# Ether-linked phosphatidylcholines and lysophospholipids in human esophageal adenocarcinoma versus normal esophagus biopsies

Endoscopic or surgical biopsies were taken from patients with esophageal adenocarcinoma and from healthy normal esophagus. Adenocarcinoma usually arises from Barrett's esophagus, where the normal squamous lining is replaced by columnar, intestine-like glandular epithelium. Lipids were extracted from the whole biopsy and measured by targeted HILIC LC-MS in positive ion mode, covering ether-linked phosphatidylcholines (PC O-/P-), lysophosphatidylcholines (LPC), lysophosphatidylethanolamines (LPE) and hexosylceramides.

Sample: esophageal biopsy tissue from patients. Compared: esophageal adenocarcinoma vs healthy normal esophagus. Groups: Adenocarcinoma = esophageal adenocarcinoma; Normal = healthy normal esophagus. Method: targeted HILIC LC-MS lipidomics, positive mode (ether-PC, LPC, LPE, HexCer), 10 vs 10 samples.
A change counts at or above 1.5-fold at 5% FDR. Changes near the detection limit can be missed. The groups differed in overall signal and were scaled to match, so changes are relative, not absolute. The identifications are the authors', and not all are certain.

Of 76 compounds compared, 18 were higher and 16 lower in “Adenocarcinoma” than in “Normal”.

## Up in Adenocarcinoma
name	fold_change	consistent_replicates
LPC 20:4	6x	10/10
PC O-40:5 or PC P-40:4	3.2x	10/10
PC O-38:5 or PC P-38:4	3.2x	10/10
LPC 20:5	2.9x	10/10
LPE 20:4	2.7x	10/10
PC O-40:7 or PC P-40:6	2.5x	10/10
PC O-38:4 or PC P-38:3	2.4x	10/10
PC O-40:4 or PC P-40:3	2.3x	10/10
PC O-40:6 or PC P-40:5	2.3x	10/10
LPE 22:4	2.1x	10/10
LPC 22:4	2x	10/10
LPC 22:5	1.9x	10/10
LPC 20:3	1.8x	10/10
PC O-40:1 or PC P-40:0	1.7x	10/10
LPC 22:0	1.6x	9/10
LPC 22:1	1.6x	9/10
PC O-40:2 or PC P-40:1	1.5x	9/10
PC O-38:6 or PC P-38:5	1.5x	10/10

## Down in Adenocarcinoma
compound	fold_change	consistent_replicates
PC O-32:2 or PC P-32:1	7.9x	10/10
HexCer 18:1;O2/14:0	7.8x	10/10
PC O-34:3 or PC P-34:2	4.8x	10/10
LPC 16:1	4.7x	10/10
LPE 16:1	3.9x	10/10
PC O-34:4 or PC P-34:3	3.9x	10/10
LPC 14:0	3.9x	10/10
HexCer 18:1;O2/18:1	3.3x	10/10
LPE 14:0	3.2x	10/10
PC O-34:2 or PC P-34:1	3.1x	10/10
LPE 24:1	2.6x	10/10
PC O-38:1 or PC P-38:0	2.4x	9/10
LPE 24:0	2.3x	10/10
LPC 26:1	2.3x	10/10
PC O-36:0	2x	9/10
PC O-36:1 or PC P-36:0	1.8x	9/10

The rises are concentrated in species with 20- and 22-carbon polyunsaturated chains, led by LPC 20:4 and joined by LPC 20:5, LPE 20:4 and ether-linked PC with 38 or 40 carbons, whereas lysolipids with 14- or 16-carbon chains and shorter ether PC species such as PC O-34:3 fall. The comparison sets a glandular tumour against squamous epithelium, so part of the difference reflects tissue type rather than malignancy alone. Histology of an adjacent biopsy suggested that one tumour sample was a squamous cell carcinoma rather than an adenocarcinoma.